== CTHT_0060780 Nuclear movement protein nudC, Chaetomium thermophilum [G0SF47] ==

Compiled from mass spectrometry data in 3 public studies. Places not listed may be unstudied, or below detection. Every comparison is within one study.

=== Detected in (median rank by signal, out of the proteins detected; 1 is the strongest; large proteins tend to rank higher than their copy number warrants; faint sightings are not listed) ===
mycelium; #370 of 3700 (1 study)
cultured cells; #690 of 5000 (1 study)

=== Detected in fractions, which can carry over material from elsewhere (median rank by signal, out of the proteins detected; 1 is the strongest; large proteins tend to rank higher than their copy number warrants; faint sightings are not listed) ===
cultured cells, high-molecular-weight SEC fractions; #200 of 3000 (1 study)